**SPBC119.15 (GPN-loop GTPase 1) in Schizosaccharomyces pombe**

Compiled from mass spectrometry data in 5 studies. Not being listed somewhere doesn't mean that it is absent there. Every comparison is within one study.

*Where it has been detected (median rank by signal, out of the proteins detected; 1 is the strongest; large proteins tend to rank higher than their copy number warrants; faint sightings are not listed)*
cultured cells | no. 1600 of 2400 (3 studies, 1200 to 1700)

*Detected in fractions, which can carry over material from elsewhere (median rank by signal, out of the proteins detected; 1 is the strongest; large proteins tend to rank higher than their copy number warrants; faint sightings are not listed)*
cultured cells, culture medium | no. 800 of 2800 (1 study)

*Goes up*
thiamine (4 h, slp1 repression) vs 0 h [fission yeast p41-nmt1:slp1 cells grown in EMM]: 1.6× (n=4)
thiamine (5 h, slp1 repression) vs 0 h [fission yeast p41-nmt1:slp1 cells grown in EMM]: 1.7× (n=4)
thiamine (6 h, slp1 repression) vs 0 h [fission yeast p41-nmt1:slp1 cells grown in EMM]: 1.9× (n=4)
phosphate-free medium for 24 h vs before starvation [Schizosaccharomyces pombe whole-cell lysates]: 1.3×

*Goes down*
phosphate starvation for 12 h vs phosphate-replete medium [culture medium of Schizosaccharomyces pombe cells grown in defined synthetic medium for 12 h]: 1.6× (n=3)